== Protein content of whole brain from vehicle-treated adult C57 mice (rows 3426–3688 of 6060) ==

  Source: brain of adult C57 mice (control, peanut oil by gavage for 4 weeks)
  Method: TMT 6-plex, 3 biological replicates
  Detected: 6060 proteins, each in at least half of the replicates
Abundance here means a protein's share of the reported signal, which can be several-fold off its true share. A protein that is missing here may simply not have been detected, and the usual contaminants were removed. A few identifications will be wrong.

Gene	Accession	Name	Abundance (ppm)
Akr1b7	P21300	Aldo-keto reductase family 1 member B7	62
Purg	Q8R4E6	Purine-rich element-binding protein gamma	62
Nit1	Q8VDK1	Deaminated glutathione amidase	62
Prdx4	O08807	Peroxiredoxin-4	62
Tubg2	Q8VCK3	Tubulin gamma-2 chain	62
S100b	P50114	Protein S100-B	62
Snap29	Q9ERB0	Synaptosomal-associated protein 29	62
Vps4b	P46467	Vacuolar protein sorting-associated protein 4B	62
Pygl	Q9ET01	Glycogen phosphorylase, liver form	62
Ncbp1	Q3UYV9	Nuclear cap-binding protein subunit 1	62
Specc1l	Q2KN98	Cytospin-A	62
Wars2	Q9CYK1	Tryptophan--tRNA ligase, mitochondrial	62
Thyn1	Q91YJ3	Thymocyte nuclear protein 1	62
Sap18	O55128	Histone deacetylase complex subunit SAP18	62
Pgs1	Q8BHF7	CDP-diacylglycerol--glycerol-3-phosphate 3-phosphatidyltransferase, mitochondrial	62
Csmd1	Q923L3	CUB and sushi domain-containing protein 1	62
Nudt9	Q8BVU5	ADP-ribose pyrophosphatase, mitochondrial	62
Nup62	Q63850	Nuclear pore glycoprotein p62	62
C4b	P01029	Complement C4-B	62
Ntmt1	Q8R2U4	N-terminal Xaa-Pro-Lys N-methyltransferase 1	62
Slc12a6	Q924N4	Solute carrier family 12 member 6	62
Slc6a7	Q6PGE7	Sodium-dependent proline transporter	62
Armcx3	Q8BHS6	Armadillo repeat-containing X-linked protein 3	61
Mrps9	Q9D7N3	Small ribosomal subunit protein uS9m	61
Krt18	P05784	Keratin, type I cytoskeletal 18	61
Spred1	Q924S8	Sprouty-related, EVH1 domain-containing protein 1	61
Dusp3	Q9D7X3	Dual specificity protein phosphatase 3	61
Eif3m	Q99JX4	Eukaryotic translation initiation factor 3 subunit M	61
Col1a2	Q01149	Collagen alpha-2(I) chain	61
Rraga	Q80X95	Ras-related GTP-binding protein A	61
Phactr3	Q8BYK5	Phosphatase and actin regulator 3	61
Myl4	P09541	Myosin light chain 4	61
Otud6b	Q8K2H2	Deubiquitinase OTUD6B	61
Pde4a	O89084	3',5'-cyclic-AMP phosphodiesterase 4A	61
Uevld	Q3U1V6	Ubiquitin-conjugating enzyme E2 variant 3	61
Marchf5	Q3KNM2	E3 ubiquitin-protein ligase MARCHF5	61
Map4k4	P97820	Mitogen-activated protein kinase kinase kinase kinase 4	61
Cyth3	O08967	Cytohesin-3	61
Entpd2	O55026	Ectonucleoside triphosphate diphosphohydrolase 2	61
Sh3bp1	P55194	SH3 domain-binding protein 1	61
Snx17	Q8BVL3	Sorting nexin-17	61
Mpp1	P70290	55 kDa erythrocyte membrane protein	61
Ubap1	Q8BH48	Ubiquitin-associated protein 1	61
Dhx29	Q6PGC1	ATP-dependent RNA helicase DHX29	61
Dop1b	Q3UHQ6	Protein DOP1B	61
F8a1	Q00558	40-kDa huntingtin-associated protein	61
Brcc3	P46737	Lys-63-specific deubiquitinase BRCC36	61
Srgap1	Q91Z69	SLIT-ROBO Rho GTPase-activating protein 1	61
Spcs2	Q9CYN2	Signal peptidase complex subunit 2	61
Rab27b	Q99P58	Ras-related protein Rab-27B	60
Gabrb1	P50571	Gamma-aminobutyric acid receptor subunit beta-1	60
Elmod1	Q3V1U8	ELMO domain-containing protein 1	60
Lamb1	P02469	Laminin subunit beta-1	60
Gm2a	Q60648	Ganglioside GM2 activator	60
P33monox	Q9DBN4	Putative monooxygenase p33MONOX	60
Cuta	Q9CQ89	Protein CutA	60
Cpsf3	Q9QXK7	Cleavage and polyadenylation specificity factor subunit 3	60
Iglon5	Q8HW98	IgLON family member 5	60
Mad1l1	Q9WTX8	Mitotic spindle assembly checkpoint protein MAD1	60
Cacng8	Q8VHW2	Voltage-dependent calcium channel gamma-8 subunit	60
Ctif	Q6PEE2	CBP80/20-dependent translation initiation factor	60
Tmem106b	Q80X71	Transmembrane protein 106B	60
Ephx1	Q9D379	Epoxide hydrolase 1	60
Fcsk	Q7TMC8	L-fucose kinase	60
Trappc4	Q9ES56	Trafficking protein particle complex subunit 4	60
Vasp	P70460	Vasodilator-stimulated phosphoprotein	60
Prmt8	Q6PAK3	Protein arginine N-methyltransferase 8	60
Cops7b	Q8BV13	COP9 signalosome complex subunit 7b	60
Nudt2	P56380	Bis(5'-nucleosyl)-tetraphosphatase [asymmetrical]	60
Gng10	Q9CXP8	Guanine nucleotide-binding protein G(I)/G(S)/G(O) subunit gamma-10	60
Cisd2	Q9CQB5	CDGSH iron-sulfur domain-containing protein 2	60
Vav3	Q9R0C8	Guanine nucleotide exchange factor VAV3	60
Prkra	Q9WTX2	Interferon-inducible double-stranded RNA-dependent protein kinase activator A	60
Ube2j1	Q9JJZ4	Ubiquitin-conjugating enzyme E2 J1	60
Fdxr	Q61578	NADPH:adrenodoxin oxidoreductase, mitochondrial	60
Dhrs7	Q9CXR1	Dehydrogenase/reductase SDR family member 7	60
Fundc2	Q9D6K8	FUN14 domain-containing protein 2	60
Ksr2	Q3UVC0	Kinase suppressor of Ras 2	60
Mtmr3	Q8K296	Phosphatidylinositol-3,5-bisphosphate 3-phosphatase MTMR3	60
Hax1	O35387	HCLS1-associated protein X-1	60
Ctsa	P16675	Lysosomal protective protein	60
Sult4a1	P63046	Sulfotransferase 4A1	60
Naaa	Q9D7V9	N-acylethanolamine-hydrolyzing acid amidase	60
Rnf141	Q99MB7	RING finger protein 141	60
Smad2	Q62432	Mothers against decapentaplegic homolog 2	59
Dnajc2	P54103	DnaJ homolog subfamily C member 2	59
Mrpl24	Q9CQ06	Large ribosomal subunit protein uL24m	59
Pmm1	O35621	Phosphomannomutase 1	59
Vamp4	O70480	Vesicle-associated membrane protein 4	59
Pcyox1l	Q8C7K6	Prenylcysteine oxidase 1-like	59
Adissp	Q9D1K7	Adipose-secreted signaling protein	59
Ssr4	Q62186	Translocon-associated protein subunit delta	59
Cr1l	Q64735	Complement component receptor 1-like protein	59
Ccdc186	Q8C9S4	Coiled-coil domain-containing protein 186	59
Upf2	A2AT37	Regulator of nonsense transcripts 2	59
Pptc7	Q6NVE9	Protein phosphatase PTC7 homolog	59
Rilpl1	Q9JJC6	RILP-like protein 1	59
Znf598	Q80YR4	E3 ubiquitin-protein ligase ZNF598	59
Ryr3	A2AGL3	Ryanodine receptor 3	59
Poldip3	Q8BG81	Polymerase delta-interacting protein 3	59
Ufd1	P70362	Ubiquitin recognition factor in ER-associated degradation protein 1	59
Pld2	P97813	Phospholipase D2	59
Stxbp6	Q8R3T5	Syntaxin-binding protein 6	59
Otud4	B2RRE7	OTU domain-containing protein 4	59
Uvrag	Q8K245	UV radiation resistance-associated protein	59
Arpp21	Q9DCB4	cAMP-regulated phosphoprotein 21	59
Tph2	Q8CGV2	Tryptophan 5-hydroxylase 2	59
Kank4	Q6P9J5	KN motif and ankyrin repeat domain-containing protein 4	59
Matk	P41242	Megakaryocyte-associated tyrosine-protein kinase	59
Gsdme	Q9Z2D3	Gasdermin-E	58
Itm2c	Q91VK4	Integral membrane protein 2C	58
Galnt16	Q9JJ61	Polypeptide N-acetylgalactosaminyltransferase 16	58
Eif6	O55135	Eukaryotic translation initiation factor 6	58
Epg5	Q80TA9	Ectopic P granules protein 5 homolog	58
Sorbs3	Q9R1Z8	Vinexin	58
Kctd10	Q922M3	BTB/POZ domain-containing adapter for CUL3-mediated RhoA degradation protein 3	58
Stk32c	Q8QZV4	Serine/threonine-protein kinase 32C	58
Map9	Q3TRR0	Microtubule-associated protein 9	58
Kyat1	Q8BTY1	Kynurenine--oxoglutarate transaminase 1	58
Mcat	Q8R3F5	Malonyl-CoA-acyl carrier protein transacylase, mitochondrial	58
Sra1	Q80VJ2	Steroid receptor RNA activator 1	58
Ufsp2	Q99K23	Ufm1-specific protease 2	58
Rtn4rl2	Q7M6Z0	Reticulon-4 receptor-like 2	58
Ptrh2	Q8R2Y8	Peptidyl-tRNA hydrolase 2, mitochondrial	58
P4ha1	Q60715	Prolyl 4-hydroxylase subunit alpha-1	58
Rab4a	P56371	Ras-related protein Rab-4A	58
Bcl11b	Q99PV8	B-cell lymphoma/leukemia 11B	58
Grcc10	O35127	Protein C10	58
Timm10b	Q9WV96	Mitochondrial import inner membrane translocase subunit Tim10 B	58
Fez1	Q8K0X8	Fasciculation and elongation protein zeta-1	58
Lrfn1	Q2WF71	Leucine-rich repeat and fibronectin type III domain-containing protein 1	58
Wdr18	Q4VBE8	WD repeat-containing protein 18	58
Tbrg4	Q91YM4	FAST kinase domain-containing protein 4	58
P06330	P06330	Ig heavy chain V region AC38 205.12	57
Kcna6	Q61923	Potassium voltage-gated channel subfamily A member 6	57
Chmp3	Q9CQ10	Charged multivesicular body protein 3	57
Ccdc127	Q3TC33	Coiled-coil domain-containing protein 127	57
Mib2	Q8R516	E3 ubiquitin-protein ligase MIB2	57
Stx17	Q9D0I4	Syntaxin-17	57
Ift22	Q9DAI2	Intraflagellar transport protein 22 homolog	57
Sars2	Q9JJL8	Serine--tRNA ligase, mitochondrial	57
Cfap20	Q8BTU1	Cilia- and flagella-associated protein 20	57
Fgf1	P61148	Fibroblast growth factor 1	57
Pcid2	Q8BFV2	PCI domain-containing protein 2	57
Pkn1	P70268	Serine/threonine-protein kinase N1	57
Mylk	Q6PDN3	Myosin light chain kinase, smooth muscle	57
Ppp1r14a	Q91VC7	Protein phosphatase 1 regulatory subunit 14A	57
Stk25	Q9Z2W1	Serine/threonine-protein kinase 25	57
Otulin	Q3UCV8	Ubiquitin thioesterase otulin	57
Kcnc3	Q63959	Voltage-gated potassium channel KCNC3	57
Ccdc85a	Q5SP85	Coiled-coil domain-containing protein 85A	57
Tmem132e	Q6IEE6	Transmembrane protein 132E	57
Srprb	P47758	Signal recognition particle receptor subunit beta	57
Pomgnt2	Q8BW41	Protein O-linked-mannose beta-1,4-N-acetylglucosaminyltransferase 2	57
Cox7b	P56393	Cytochrome c oxidase subunit 7B, mitochondrial	57
Anapc7	Q9WVM3	Anaphase-promoting complex subunit 7	57
Wdr45b	Q9CR39	WD repeat domain phosphoinositide-interacting protein 3	57
Tmod3	Q9JHJ0	Tropomodulin-3	57
Slc22a23	Q3UHH2	Solute carrier family 22 member 23	57
C1qb	P14106	Complement C1q subcomponent subunit B	57
P2ry12	Q9CPV9	P2Y purinoceptor 12	56
Tomm20	Q9DCC8	Mitochondrial import receptor subunit TOM20 homolog	56
Erlin1	Q91X78	Erlin-1	56
Ccz1	Q8C1Y8	Vacuolar fusion protein CCZ1 homolog	56
Mettl13	Q91YR5	eEF1A lysine and N-terminal methyltransferase	56
Apool	Q78IK4	MICOS complex subunit Mic27	56
Dctn5	Q9QZB9	Dynactin subunit 5	56
Dixdc1	Q80Y83	Dixin	56
Rrm2b	Q6PEE3	Ribonucleoside-diphosphate reductase subunit M2 B	56
Fermt3	Q8K1B8	Fermitin family homolog 3	56
Pisd	Q8BSF4	Phosphatidylserine decarboxylase proenzyme, mitochondrial	56
Nck2	O55033	Cytoplasmic protein NCK2	56
Gtpbp1	O08582	GTP-binding protein 1	56
Ggct	Q9D7X8	Gamma-glutamylcyclotransferase	56
Cux1	P53564	Homeobox protein cut-like 1	56
Tomm5	B1AXP6	Mitochondrial import receptor subunit TOM5 homolog	56
Ptrhd1	D3Z4S3	Putative peptidyl-tRNA hydrolase PTRHD1	56
Gsk3a	Q2NL51	Glycogen synthase kinase-3 alpha	56
Dtx3	Q80V91	Probable E3 ubiquitin-protein ligase DTX3	56
Rab3d	P35276	Ras-related protein Rab-3D	56
Pigt	Q8BXQ2	GPI-anchor transamidase component PIGT	56
Micall1	Q8BGT6	MICAL-like protein 1	56
Prps2	Q9CS42	Ribose-phosphate pyrophosphokinase 2	56
Cacng3	Q9JJV5	Voltage-dependent calcium channel gamma-3 subunit	56
Elac1	Q8VEB6	Zinc phosphodiesterase ELAC protein 1	56
Edc3	Q8K2D3	Enhancer of mRNA-decapping protein 3	56
Ndrg1	Q62433	Protein NDRG1	56
Hint3	Q9CPS6	Adenosine 5'-monophosphoramidase HINT3	56
Clcn3	P51791	H(+)/Cl(-) exchange transporter 3	56
Smg1	Q8BKX6	Serine/threonine-protein kinase SMG1	56
Dennd4b	Q3U1Y4	DENN domain-containing protein 4B	56
Aldh3b1	Q80VQ0	Aldehyde dehydrogenase family 3 member B1	56
Snrk	Q8VDU5	SNF-related serine/threonine-protein kinase	56
Cox7a2	P48771	Cytochrome c oxidase subunit 7A2, mitochondrial	56
Entpd5	Q9WUZ9	Ectonucleoside triphosphate diphosphohydrolase 5	56
Cdkn1b	P46414	Cyclin-dependent kinase inhibitor 1B	56
Cyp2d26/Cyp2d10	Q8CIM7	Cytochrome P450 2D26	55
Casp3	P70677	Caspase-3	55
Abcg2	Q7TMS5	Broad substrate specificity ATP-binding cassette transporter ABCG2	55
Clpx	Q9JHS4	ATP-dependent clpX-like chaperone, mitochondrial	55
Agpat5	Q9D1E8	1-acyl-sn-glycerol-3-phosphate acyltransferase epsilon	55
Carm1	Q9WVG6	Histone-arginine methyltransferase CARM1	55
Tab1	Q8CF89	TGF-beta-activated kinase 1 and MAP3K7-binding protein 1	55
Ube2d2	P62838	Ubiquitin-conjugating enzyme E2 D2	55
Ctbp2	P56546	C-terminal-binding protein 2	55
Arhgef17	Q80U35	Rho guanine nucleotide exchange factor 17	55
Bag4	Q8CI61	BAG family molecular chaperone regulator 4	55
Chkb	O55229	Choline/ethanolamine kinase	55
Pdlim4	P70271	PDZ and LIM domain protein 4	55
Hddc2	Q3SXD3	5'-deoxynucleotidase HDDC2	55
Itch	Q8C863	E3 ubiquitin-protein ligase Itchy	55
Mrpl43	Q99N89	Large ribosomal subunit protein mL43	55
Anp32b	Q9EST5	Acidic leucine-rich nuclear phosphoprotein 32 family member B	55
Mlst8	Q9DCJ1	Target of rapamycin complex subunit LST8	55
Slc4a1	P04919	Band 3 anion transport protein	55
Rab2b	P59279	Ras-related protein Rab-2B	55
Larp7	Q05CL8	La-related protein 7	55
Ctps2	P70303	CTP synthase 2	55
Slc6a9	P28571	Sodium- and chloride-dependent glycine transporter 1	55
Tspyl4	Q8VD63	Testis-specific Y-encoded-like protein 4	55
Mms19	Q9D071	MMS19 nucleotide excision repair protein homolog	55
Mix23	Q8R3Q6	Protein MIX23	55
Ptgr2	Q8VDQ1	Prostaglandin reductase 2	54
Rdh13	Q8CEE7	Retinol dehydrogenase 13	54
Wdr82	Q8BFQ4	WD repeat-containing protein 82	54
Aatk	Q80YE4	Serine/threonine-protein kinase LMTK1	54
Septin10	Q8C650	Septin-10	54
Elavl1	P70372	ELAV-like protein 1	54
Ankmy2	Q3TPE9	Ankyrin repeat and MYND domain-containing protein 2	54
Naa30	Q8CES0	N-alpha-acetyltransferase 30	54
Nup133	Q8R0G9	Nuclear pore complex protein Nup133	54
Ssr3	Q9DCF9	Translocon-associated protein subunit gamma	54
Atg9a	Q68FE2	Autophagy-related protein 9A	54
Tmeff1	Q6PFE7	Tomoregulin-1	54
Vldlr	P98156	Very low-density lipoprotein receptor	54
Unc80	Q8BLN6	Protein unc-80 homolog	54
Nherf2	Q9JHL1	Na(+)/H(+) exchange regulatory cofactor NHE-RF2	54
Stx4	P70452	Syntaxin-4	54
Vps16	Q920Q4	Vacuolar protein sorting-associated protein 16 homolog	54
Unk	Q8BL48	RING finger protein unkempt homolog	54
Eml4	Q3UMY5	Echinoderm microtubule-associated protein-like 4	54
Ift74	Q8BKE9	Intraflagellar transport protein 74 homolog	54
Esyt1	Q3U7R1	Extended synaptotagmin-1	54
Akap7	O55074	A-kinase anchor protein 7 isoform alpha	54
Nde1	Q9CZA6	Nuclear distribution protein nudE homolog 1	54
Pde1c	Q64338	Dual specificity calcium/calmodulin-dependent 3',5'-cyclic nucleotide phosphodiesterase 1C	54
Zpr1	Q62384	Zinc finger protein ZPR1	54
Top3b	Q9Z321	DNA topoisomerase 3-beta-1	54
Gabra4	Q9D6F4	Gamma-aminobutyric acid receptor subunit alpha-4	54
Timmdc1	Q8BUY5	Complex I assembly factor TIMMDC1, mitochondrial	54
Nudt18	Q3U2V3	8-oxo-dGDP phosphatase NUDT18	54
Ddrgk1	Q80WW9	DDRGK domain-containing protein 1	54
Phlpp1	Q8CHE4	PH domain leucine-rich repeat-containing protein phosphatase 1	54
C9orf72	Q6DFW0	Guanine nucleotide exchange factor C9orf72 homolog	54
Hmgn3	Q9DCB1	High mobility group nucleosome-binding domain-containing protein 3	53
Prxl2b	Q9DB60	Prostamide/prostaglandin F synthase	53
Cisd3	B1AR13	CDGSH iron-sulfur domain-containing protein 3, mitochondrial	53
Rpl28	P41105	Large ribosomal subunit protein eL28	53
Elfn1	Q8C8T7	Protein ELFN1	53
Alpl	P09242	Alkaline phosphatase, tissue-nonspecific isozyme	53
Nat14	Q8BVG8	Probable N-acetyltransferase 14	53
Cdh8	P97291	Cadherin-8	53
Eif2a	Q8BJW6	Eukaryotic translation initiation factor 2A	53